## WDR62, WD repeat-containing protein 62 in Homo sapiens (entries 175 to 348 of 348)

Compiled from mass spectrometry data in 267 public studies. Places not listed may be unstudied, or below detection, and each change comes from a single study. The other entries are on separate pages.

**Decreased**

* embryoid body differentiation vs undifferentiated stem cells — embryoid bodies differentiated from human H9 embryonic stem cells vs human H9 embryonic stem cells — 1.7-fold (n=3)
* embryoid body differentiation vs undifferentiated stem cells — embryoid bodies differentiated from human HS980 embryonic stem cells vs human HS980 embryonic stem cells — 1.6-fold (n=3)
* doxycycline-induced EWSR1-FLI1 knockdown vs untreated — human EW-1 Ewing sarcoma cells with doxycycline-inducible EWSR1-FLI1 shRNA — 5.2-fold (n=3)
* 5 µM FRB44 vs untreated — patient-derived GNS166 glioma stem cells cultured as adherent neural stem cell cultures — 1.8-fold (n=4)
* 5 µM FRB56 vs untreated — patient-derived GNS166 glioma stem cells cultured as adherent neural stem cell cultures — 1.7-fold (n=4)
* TGFB1 (10 ng/mL, 48 h) vs untreated — human HCCLM3 hepatocellular carcinoma cells — 1.9-fold (n=3)
* CB039 (24 h) vs DMSO — human HCT-116 colon cancer cells — 1.6-fold (n=4)
* AAV5 triple transfection (72 h) vs mock transfection — human FreeStyle 293-F (HEK293) suspension cells — 1.9-fold (n=3)
* chronic heat stress 39 °C for 4 days vs 37 °C, Hsp90α knockout — human HEK293T cells — 1.7-fold (n=3)
* cysteine-free medium vs complete medium (24 h) — human HEK293T cells — 1.7-fold (n=4)
* MG132 vs DMSO in cysteine-free medium — human HEK293T cells — 1.9-fold (n=4)
* narciclasine (24 h) vs DMSO — human HMC3 microglial cells — 3.3-fold (n=3)
* Torin2 (24 h) vs DMSO — human HMC3 microglial cells — 2-fold (n=3)
* PHD2 and GSTP1 double knockout vs control — human HT29 colorectal cancer cells — 1.5-fold (n=3)
* replicative senescent vs proliferative — NP-40-insoluble fraction of human IMR90 lung fibroblasts — 2.3-fold (n=4)
* replicative senescent vs proliferative, both ATP-supplemented — NP-40-insoluble fraction of human IMR90 lung fibroblasts — 1.8-fold (n=4)
* replicative senescent vs proliferative — NP-40-soluble fraction of human IMR90 lung fibroblasts — 2.4-fold (n=4)
* replicative senescent vs proliferative, both ATP-supplemented — NP-40-soluble fraction of human IMR90 lung fibroblasts — 1.9-fold (n=4)
* replicative senescent vs proliferative — total lysate of human IMR90 lung fibroblasts — 1.7-fold (n=4)
* Inflachromene (5 days) vs untreated — proliferative early-passage human IMR90 lung fibroblasts — quantified only in untreated (n=3)
* DMAG-17 (3 days) vs untreated — proliferative early-passage human IMR90 lung fibroblasts — 2.4-fold (n=3)
* serum starvation (0.01% FBS, 1 day) vs complete medium — proliferative early-passage human IMR90 lung fibroblasts — 5.6-fold (n=3)
* hydrogen peroxide (2 h, lysed 24 h later) vs untreated — proliferative early-passage human IMR90 lung fibroblasts — 1.9-fold (n=3)
* induced hepatocytes vs iPSCs, both control — induced hepatocytes differentiated from human iPSCs in culture vs human induced pluripotent stem cells — 4-fold (n=5)
* Ngn2-induced neurons (18 days) vs hiPSCs — human hiPSC-derived Ngn2-induced neurons vs human hiPSCs — 4.4-fold (n=2)
* day 2 vs day 0 of neuronal differentiation — H9 human embryonic stem cells differentiating into induced neurons by NGN2 induction — 1.4-fold (n=2)
* day 4 vs day 0 of neuronal differentiation — H9 human embryonic stem cells differentiating into induced neurons by NGN2 induction — 5-fold (n=2)
* day 6 vs day 0 of neuronal differentiation — H9 human embryonic stem cells differentiating into induced neurons by NGN2 induction — 5-fold (n=2)
* day 8 vs day 0 of neuronal differentiation — H9 human embryonic stem cells differentiating into induced neurons by NGN2 induction — 5.9-fold (n=2); this study has 2 more such comparisons
* day 7 of neuronal induction vs undifferentiated iPSCs — human iPSC-derived cells carrying doxycycline-inducible NGN2, cultured feeder-free — quantified only in iPSC (n=3)
* day 14 of neuronal induction vs undifferentiated iPSCs — human iPSC-derived cells carrying doxycycline-inducible NGN2, cultured feeder-free — quantified only in iPSC (n=3)
* day 17 of differentiation vs day 0 — human induced pluripotent stem cells differentiated into keratinocytes in culture — 6.1-fold (n=5)
* day 3 of neuronal differentiation vs undifferentiated iPSCs — human KOLF2.1J iPSCs differentiated into neurons in culture — 2.1-fold (n=5)
* day 7 of neuronal differentiation vs undifferentiated iPSCs — human KOLF2.1J iPSCs differentiated into neurons in culture — 44-fold (n=5)
* day 14 of neuronal differentiation vs undifferentiated iPSCs — human KOLF2.1J iPSCs differentiated into neurons in culture — quantified only in day 0 (n=5)
* day 21 of neuronal differentiation vs undifferentiated iPSCs — human KOLF2.1J iPSCs differentiated into neurons in culture — quantified only in day 0 (n=5)
* day 28 of neuronal differentiation vs undifferentiated iPSCs — human KOLF2.1J iPSCs differentiated into neurons in culture — quantified only in day 0 (n=5)
* day 4 of differentiation vs day 0 iPSCs — human Ff-I01 iPSCs differentiated into hepatocyte-like cells in 2D culture — 3-fold (n=2)
* day 7 of differentiation vs day 0 iPSCs — human Ff-I01 iPSCs differentiated into hepatocyte-like cells in 2D culture — 4.1-fold (n=3)
* day 9 of differentiation vs day 0 iPSCs — human Ff-I01 iPSCs differentiated into hepatocyte-like cells in 2D culture — 3.7-fold (n=3)
* day 11 of differentiation vs day 0 iPSCs — human Ff-I01 iPSCs differentiated into hepatocyte-like cells in 2D culture — 4.7-fold (n=3); this study has 3 more such comparisons
* basal-out suspension culture vs Matrigel culture, both in differentiation medium for 6 days — human jejunal enteroids derived from adult stem cells — quantified only in Matrigel enteroids (n=4)
* apical-out suspension culture vs Matrigel culture, both in differentiation medium for 6 days — human jejunal enteroids derived from adult stem cells — quantified only in Matrigel enteroids (n=4)
* PMA vs untreated, in SNORD98-inactivated cells — human K562 cells with SNORD98 gene inactivated — quantified only in SNORD98 KO untreated (n=4)
* compound T (48 h) vs DMSO — human LNCaP cells — 1.6-fold (n=3)
* day 15 of differentiation vs day 0, wild type — human LUHMES cells differentiated towards neurons in culture — 3.2-fold (n=3)
* tamoxifen-resistant (TAMR) cells with 4-hydroxytamoxifen vs parental cells in normal medium — human MCF7 breast cancer cells — 1.8-fold (n=3)
* palbociclib (7 days) vs DMSO, in serum-containing medium — human MDA-MB-231 breast cancer cells — 1.6-fold (n=2)
* palbociclib (7 days) vs DMSO, serum-free medium for the last 24 h — human MDA-MB-231 breast cancer cells — 1.6-fold (n=3)
* JPH203 vs untreated — human MIA PaCa-2 pancreatic cancer cells — 1.3-fold (n=3)
* ALKAL2 with lorlatinib vs ALKAL2 alone, 24 h — human NB1 neuroblastoma cells — 2.1-fold (n=2)
* IFN-γ (48 h) vs no IFN-γ, both with PTP4A1 siRNA — human NCI-H1944 lung adenocarcinoma cells — 1.3-fold (n=3)
* EZH2 inhibitor vs DMSO — human OCI-Ly18 diffuse large B cell lymphoma cells — 1.6-fold (n=4)
* DOT1L inhibitor plus EZH2 inhibitor vs DMSO — human OCI-Ly18 diffuse large B cell lymphoma cells — 1.7-fold (n=4)
* doxycycline-induced CDS2 knockout vs DMSO vehicle — human OMM2.5 uveal melanoma cells expressing Cas9 with a doxycycline-inducible CDS2 sgRNA — 1.7-fold (n=3)
* BCL2 inhibitor (72 h) vs DMSO — human high-grade serous ovarian cancer cells — 2.1-fold (n=3)
* MEK inhibitor (72 h) vs DMSO — human high-grade serous ovarian cancer cells — 1.6-fold (n=3)
* RMC-7977 (168 h) vs DMSO — human PANC-1 pancreatic cancer cells — 1.6-fold (n=3)
* 500 nM brequinar (7 days) vs DMSO — human PaTu-8902 pancreatic cancer cells — 1.5-fold (n=3)
* 5 uM brequinar (7 days) vs DMSO — human PaTu-8902 pancreatic cancer cells — 1.6-fold (n=3)
* doxycycline-induced EWSR1-FLI1 knockdown vs untreated — human RD-ES Ewing sarcoma cells with doxycycline-inducible EWSR1-FLI1 shRNA — 2.7-fold (n=3)
* day 3 vs day 0 of neuronal induction, 2D culture — human ReNcell neural stem cells differentiated into neurons — 3.2-fold (n=2)
* day 8 vs day 0 of neuronal induction, 2D culture — human ReNcell neural stem cells differentiated into neurons — 5.7-fold (n=2)
* day 18 vs day 0 of neuronal induction, 2D culture — human ReNcell neural stem cells differentiated into neurons — 2.5-fold (n=2)
* day 3 vs day 0 of neuronal induction, 3D culture — human ReNcell neural stem cells differentiated into neurons — 1.5-fold (n=2)
* day 18 vs day 0 of neuronal induction, 3D culture — human ReNcell neural stem cells differentiated into neurons — 1.5-fold (n=2)
* differentiation for 10 days vs undifferentiated, wild type — human SH-SY5Y neuroblastoma cells — quantified only in WT undifferentiated (n=3)
* 4 days vs 0 min of differentiation — human pluripotent stem cells differentiating into cerebral organoids — 1.6-fold (n=4)
* 8 days vs 0 min of differentiation — human pluripotent stem cells differentiating into cerebral organoids — 2-fold (n=4)
* chronic vs acute stimulation at day 6 — in vitro stimulated primary human T cells — 3.5-fold (n=3)
* 2% DMSO vs N2B27 medium without DMSO — human naive pluripotent stem cells differentiated in 2D culture toward trophectoderm — 1.7-fold
* Nutlin-3a (24 h) vs DMSO, in parental cells — human U2OS osteosarcoma cells — 1.7-fold (n=10)
* Nutlin-3a (24 h) vs DMSO, in RFX7 knock-out cells — human U2OS osteosarcoma cells — 2.8-fold (n=10)
* TBXT-inhibiting DARPin D4 vs control DARPin E3_5, both with non-targeting sgRNA — human UM-Chor1 chordoma cells expressing Cas9 — 4.4-fold (n=3)
* TBXT-inhibiting DARPin D4 vs control DARPin E3_5, both with IGFBP3 knockout — human UM-Chor1 chordoma cells expressing Cas9 — 4.5-fold (n=3)

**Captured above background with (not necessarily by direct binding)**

* p62 pull-down vs IgG control, untreated cells — anti-p62 immunoprecipitates from human A549 cells vs IgG control immunoprecipitates from human A549 cells — 3.7-fold (n=4)
* RAF1 catalytic domain-TurboID vs GFP-TurboID, both in full medium — streptavidin pull-downs of biotinylated proteins from human cells with doxycycline-inducible TurboID fusions — 2.3-fold (n=3)
* RAF1 catalytic domain-TurboID vs GFP-TurboID, both serum starved for 20 h — streptavidin pull-downs of biotinylated proteins from human cells with doxycycline-inducible TurboID fusions — 2.2-fold (n=3)
* RAF1 catalytic domain-TurboID vs GFP-TurboID, both amino acid starved for 30 min — streptavidin pull-downs of biotinylated proteins from human cells with doxycycline-inducible TurboID fusions — 2.2-fold (n=3)
* PLK1-3HA pull-down vs control pull-down — anti-HA pull-downs from human cultured cells arrested in mitosis with nocodazole and treated with BI-2536 — quantified only in PLK1-3HA (n=6)
* anti-FLAG (FLAG-TCF7L1) pull-down vs IgG control — chromatin immunoprecipitates from doxycycline-induced human H9-TCF7L1 embryonic stem cells — quantified only in FLAG-TCF7L1 (n=3)
* HA-miniTurboID-DPP9 S730A pull-down vs cells without bait, both with thapsigargin — streptavidin pull-downs of biotinylated proteins from human HEK293 DPP9 knockout Flp-In T-REx cells — 6.1-fold (n=2)
* HA-GABARAP-L2 WT pull-down vs HA-only control — anti-HA pull-downs from human HEK293T cells — quantified only in GABARAP-L2 WT (n=3)
* HA-GABARAP-L2 S87/88A pull-down vs HA-only control — anti-HA pull-downs from human HEK293T cells — quantified only in S87/88A (n=3)
* HA-GABARAP-L2 S87/88D pull-down vs HA-only control — anti-HA pull-downs from human HEK293T cells — quantified only in S87/88D (n=3)
* BirA*-LSD1 pull-down vs BirA*-NLS — streptavidin pull-downs from human HEK293T cells transiently expressing BirA* fusion proteins — quantified only in LSD1 bait (n=3)
* HDAC1-BirA* pull-down vs BirA*-NLS — streptavidin pull-downs from human HEK293T cells transiently expressing BirA* fusion proteins — quantified only in HDAC1 bait (n=3)
* BirA*-PHF21A pull-down vs BirA*-NLS — streptavidin pull-downs from human HEK293T cells transiently expressing BirA* fusion proteins — quantified only in PHF21A bait (n=3)
* GFP-TRIB3 pull-down vs GFP alone — anti-GFP pull-downs from human HEK293T cells transiently expressing GFP-fusion proteins — 40-fold (n=3)
* GFP-TRIB3 N-terminal deletion pull-down vs GFP alone — anti-GFP pull-downs from human HEK293T cells transiently expressing GFP-fusion proteins — 33-fold (n=3)
* GFP-TRIB3 C-terminal deletion pull-down vs GFP alone — anti-GFP pull-downs from human HEK293T cells transiently expressing GFP-fusion proteins — 44-fold (n=3)
* FLAG-USP19 pull-down vs FLAG-MXRA8 pull-down — anti-FLAG pull-downs from human HEK293T cells — 2.8-fold (n=4)
* EV RNA-tagged pull-down vs control, 1 h co-incubation — RNA-binding protein pull-downs from human Jurkat T cells co-incubated with EVs from RBE cells — 15-fold (n=3)
* EV RNA-tagged pull-down vs control, 5 h co-incubation — RNA-binding protein pull-downs from human Jurkat T cells co-incubated with EVs from RBE cells — 9-fold (n=3)
* AS25 monobody pull-down vs HA4 Y87A control monobody pull-down — streptavidin pull-downs with biotinylated monobodies from human K562 cell lysate — quantified only in AS25 (n=3)
* HA-AURORA A pull-down vs empty vector control — anti-HA immunoprecipitates from thymidine-synchronized S-phase human MV4-11 cells — quantified only in AURKA bait (n=2)
* HA-AURORA A pull-down vs empty vector control, both with RNase treatment — anti-HA immunoprecipitates from thymidine-synchronized S-phase human MV4-11 cells — quantified only in AURKA bait +RNase (n=2)

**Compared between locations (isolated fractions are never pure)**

* fibroblasts vs iPSCs — Homo sapiens — 2.4-fold lower (n=3)
* foreskin fibroblasts vs H9 embryonic stem cells — Homo sapiens — 1.4-fold lower (n=3)
* RKO cells vs iPSCs — Homo sapiens — 1.6-fold lower (n=3)

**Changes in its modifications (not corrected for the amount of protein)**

* S1070 phosphorylation (O43379): DYRK1A(WT)-SFB overexpression vs parental — human RPE-1 retinal pigment epithelial cells — 2.3-fold lower (n=4)
* S1070 phosphorylation (O43379): kinase-dead DYRK1A(K188R)-SFB vs wild-type DYRK1A-SFB overexpression — human RPE-1 retinal pigment epithelial cells — 2.8-fold higher (n=4)
* S1070 phosphorylation (O43379): 10 µM ALGERNON (72 h) vs untreated — human U251 glioblastoma cells — 1.7-fold higher (n=4)
* S1123 phosphorylation (O43379): MRTX1257 (24 h) vs DMSO — human NCI-H358 lung cancer cells — 1.7-fold lower (n=4)
* S1144 phosphorylation (O43379): 30 min anti-IgM stimulation vs unstimulated, both with DMSO solvent — human BL-2 Burkitt lymphoma cells — 1.3-fold lower (n=2)
* S1144 phosphorylation (O43379): MRTX1257 (24 h) vs DMSO — human NCI-H358 lung cancer cells — 1.3-fold lower (n=4)
* S1144 phosphorylation (O43379): Salmonella infection (30 min) vs uninfected — human HCT116 cells — 2.1-fold higher (n=3)
* S1144 phosphorylation (O43379): Salmonella infection (2 h) vs uninfected — human HCT116 cells — 2.2-fold higher (n=3)
* S1144 phosphorylation (O43379): MRTX1257 (24 h) vs DMSO — human MIA PaCa-2 pancreatic cancer cells — 1.5-fold lower (n=4)
* S1144 phosphorylation (O43379): vvDD-IL2 vaccinia virus infection vs mock — human PANC-1 pancreatic carcinoma cells — 2-fold lower (n=4)
* S1144 phosphorylation (O43379): USP7 inhibitor (4 h) vs untreated — human retinal pigment epithelial cells — 1.4-fold higher (n=2)
* S1144 phosphorylation (O43379): okadaic acid vs untreated — human retinal pigment epithelial cells — 1.3-fold higher (n=3)
* S1144 phosphorylation (O43379): DYRK1A(WT)-SFB overexpression vs parental — human RPE-1 retinal pigment epithelial cells — 2.3-fold lower (n=4)
* S1144 phosphorylation (O43379): kinase-dead DYRK1A(K188R)-SFB vs wild-type DYRK1A-SFB overexpression — human RPE-1 retinal pigment epithelial cells — 2.2-fold higher (n=4)
* S1144 phosphorylation (O43379): 4 days vs 0 min of differentiation — human pluripotent stem cells differentiating into cerebral organoids — 1.7-fold lower (n=4)
* S1144 phosphorylation (O43379): 8 days vs 0 min of differentiation — human pluripotent stem cells differentiating into cerebral organoids — 1.8-fold lower (n=4)
* S1144 phosphorylation (O43379): LB-100 (4 µM, 12 h) vs untreated — human SW-480 colorectal adenocarcinoma cells — 1.8-fold lower (n=4)
* S1144 phosphorylation (O43379): MRTX1257 (72 h) vs DMSO — human SW837 colorectal cancer cells — 1.6-fold lower (n=4)
* S1228 phosphorylation (O43379): 10% serum (10 min) vs untreated — human BT-474 cells — 3-fold lower (n=4)
* S1228 phosphorylation (O43379): 10% serum (10 min) vs untreated — human cardiac myocytes (HCM) in culture — 7.8-fold lower (n=4)
* S1228 phosphorylation (O43379): MRTX1257 (72 h) vs DMSO — human NCI-H358 lung cancer cells — 2-fold lower (n=4)
* S1228 phosphorylation (O43379): 10% serum (10 min) vs untreated — human ML-1 cells — 3.1-fold lower (n=4)
* S1228 phosphorylation (O43379): cisplatin for 24 h vs untreated, V5 control cells — human OVCAR5 ovarian cancer cells — 1.6-fold lower (n=4)
* S1228 phosphorylation (O43379): cisplatin for 24 h vs untreated, V5-CT45 cells — human OVCAR5 ovarian cancer cells — 2.1-fold lower (n=4)
* S1228 phosphorylation (O43379): USP7 inhibitor (2 h) vs untreated — human retinal pigment epithelial cells — 1.4-fold lower (n=3)
* S1228 phosphorylation (O43379): USP7 inhibitor (4 h) vs untreated — human retinal pigment epithelial cells — 1.3-fold lower (n=2)
* S1228 phosphorylation (O43379): okadaic acid vs untreated — human retinal pigment epithelial cells — 1.7-fold lower (n=3)
* S1228 phosphorylation (O43379): MRTX1257 (24 h) vs DMSO — human SW837 colorectal cancer cells — 1.4-fold lower (n=4)
* S1228 phosphorylation (O43379): MRTX1257 (72 h) vs DMSO — human SW837 colorectal cancer cells — 1.7-fold lower (n=4)
* S1342 phosphorylation (O43379): 10% serum (10 min) vs untreated — human DLD-1 cells — 2.1-fold higher (n=4)
* S1342 phosphorylation (O43379): 10 µM ALGERNON (72 h) vs untreated — human U251 glioblastoma cells — 3.1-fold higher (n=4)
* S1348 phosphorylation (O43379): 10% serum (10 min) vs untreated — human DLD-1 cells — 1.8-fold higher (n=4)
* S1348 phosphorylation (O43379): 10% serum (10 min) vs untreated — human HaCaT cells — 2.4-fold higher (n=4)
* S1348 phosphorylation (O43379): MRTX1257 (24 h) vs DMSO — human MIA PaCa-2 pancreatic cancer cells — 1.3-fold lower (n=4)
* S1348 phosphorylation (O43379): kinase-dead DYRK1A(K188R)-SFB vs wild-type DYRK1A-SFB overexpression — human RPE-1 retinal pigment epithelial cells — 1.8-fold higher (n=4)
* S1348 phosphorylation (O43379): LB-100 (4 µM, 12 h) vs untreated — human SW-480 colorectal adenocarcinoma cells — 1.7-fold higher (n=4)
* S1405 phosphorylation (O43379): 10% serum (10 min) vs untreated — human DLD-1 cells — 1.7-fold higher (n=4)
* S32 phosphorylation (O43379): MRTX1257 (72 h) vs DMSO — human NCI-H358 lung cancer cells — 1.5-fold lower (n=4)
* S32 phosphorylation (O43379): MRTX1257 (24 h) vs DMSO — human MIA PaCa-2 pancreatic cancer cells — 1.6-fold lower (n=4)
* S33 phosphorylation (O43379): 10% serum (10 min) vs untreated — human cardiac myocytes (HCM) in culture — 2.3-fold lower (n=4)
* S33 phosphorylation (O43379): MRTX1257 (72 h) vs DMSO — human NCI-H358 lung cancer cells — 1.4-fold lower (n=4)
* S33 phosphorylation (O43379): DYRK1A(WT)-SFB overexpression vs parental — human RPE-1 retinal pigment epithelial cells — 1.8-fold lower (n=4)
* S33 phosphorylation (O43379): kinase-dead DYRK1A(K188R)-SFB vs wild-type DYRK1A-SFB overexpression — human RPE-1 retinal pigment epithelial cells — 1.7-fold higher (n=4)
* S49 phosphorylation (O43379): 30 min anti-IgM stimulation vs unstimulated, both with DMSO solvent — human BL-2 Burkitt lymphoma cells — 2.7-fold higher (n=2)
* S49 phosphorylation (O43379): bFGF (50 ng/ml, 5 min) vs PBS, both with DMSO pretreatment — human D425 medulloblastoma cells — 2-fold higher (n=3)
* S49 phosphorylation (O43379): bFGF (50 ng/ml, 5 min) vs PBS, both with Prostetin pretreatment — human D425 medulloblastoma cells — 1.8-fold higher (n=3)
* S49 phosphorylation (O43379): 10% serum (10 min) vs untreated — human DLD-1 cells — 2.7-fold higher (n=4)
* S49 phosphorylation (O43379): MRTX1257 (72 h) vs DMSO — human NCI-H358 lung cancer cells — 1.7-fold lower (n=4)
* S49 phosphorylation (O43379): 10% serum (10 min) vs untreated — human HaCaT cells — 45-fold higher (n=4)
* S49 phosphorylation (O43379): 10% serum (10 min) vs untreated — human MIA PaCa-2 cells — 1.9-fold higher (n=4)
* S49 phosphorylation (O43379): DYRK1B-SFB overexpression (doxycycline, 36 h) vs DYRK1B control line — human RPE1 epithelial cells — 1.8-fold higher (n=2)
* S49 phosphorylation (O43379): DYRK1A(WT)-SFB overexpression vs parental — human RPE-1 retinal pigment epithelial cells — 2.2-fold lower (n=4)
* S49 phosphorylation (O43379): kinase-dead DYRK1A(K188R)-SFB vs wild-type DYRK1A-SFB overexpression — human RPE-1 retinal pigment epithelial cells — 2.4-fold higher (n=4)
* S49 phosphorylation (O43379): 4 days vs 0 min of differentiation — human pluripotent stem cells differentiating into cerebral organoids — 1.4-fold lower (n=4)
* S49 phosphorylation (O43379): 8 days vs 0 min of differentiation — human pluripotent stem cells differentiating into cerebral organoids — 1.3-fold lower (n=4)
* S49 phosphorylation (O43379): LB-100 (4 µM, 12 h) vs untreated — human SW-480 colorectal adenocarcinoma cells — 1.9-fold higher (n=4)
* S49 phosphorylation (O43379): trametinib (1 µM, 2 h) vs DMSO — human WM239a melanoma cells stably expressing BRAF V600E — 7.8-fold lower (n=4)
* S49 phosphorylation (O43379): 100 nM trametinib (2 h) vs DMSO — human WM239a melanoma cells stably transfected with empty vector — 6.5-fold lower (n=4)
* S49 and/or T50 phosphorylation (O43379): monkeypox virus infection (24 h) vs mock — human foreskin fibroblast HFF-1 cells — quantified only in MPXV 24 h (n=5)
* S819 phosphorylation (O43379): 30 min anti-IgM stimulation vs unstimulated, both with DMSO solvent — human BL-2 Burkitt lymphoma cells — 1.7-fold higher (n=2)
* S974 phosphorylation (O43379): vvDD-IL2 vaccinia virus infection vs mock — human PANC-1 pancreatic carcinoma cells — 1.5-fold higher (n=4)
* S982 phosphorylation (O43379): 8 days vs 0 min of differentiation — human pluripotent stem cells differentiating into cerebral organoids — 1.8-fold lower (n=4)
* T1053 phosphorylation (O43379): 10% serum (10 min) vs untreated — human DLD-1 cells — 1.6-fold higher (n=4)
* T1140 phosphorylation (O43379): DYRK1B-SFB overexpression (doxycycline, 36 h) vs DYRK1B control line — human RPE1 epithelial cells — 1.9-fold higher (n=2)
* T1148 phosphorylation (O43379): vvDD-IL2 vaccinia virus infection vs mock — human PANC-1 pancreatic carcinoma cells — 1.9-fold lower (n=4)
* T1148 phosphorylation (O43379): 4 days vs 0 min of differentiation — human pluripotent stem cells differentiating into cerebral organoids — 2-fold lower (n=4)
* T1148 phosphorylation (O43379): 8 days vs 0 min of differentiation — human pluripotent stem cells differentiating into cerebral organoids — 1.9-fold lower (n=4)
* T50 phosphorylation (O43379): 30 min anti-IgM stimulation vs unstimulated, both with DMSO solvent — human BL-2 Burkitt lymphoma cells — 1.6-fold higher (n=2)
* T50 phosphorylation (O43379): 10% serum (10 min) vs untreated — human DLD-1 cells — 2-fold higher (n=4)
* T50 phosphorylation (O43379): 10% serum (10 min) vs untreated — human HepG2 cells — 4.1-fold higher (n=4)
* T50 phosphorylation (O43379): 10% serum (10 min) vs untreated — human MIA PaCa-2 cells — 1.7-fold higher (n=4)
* T50 phosphorylation (O43379): 10% serum (10 min) vs untreated — human ML-1 cells — 1.7-fold higher (n=4)
* T55 phosphorylation (O43379): 30 min anti-IgM stimulation vs unstimulated, both with DMSO solvent — human BL-2 Burkitt lymphoma cells — 2.1-fold higher (n=2)
* Y1142 phosphorylation (O43379): imatinib vs untreated in K562 — human K562 chronic myeloid leukemia cells and their imatinib-resistant derivative ImR — 4.7-fold lower (n=4)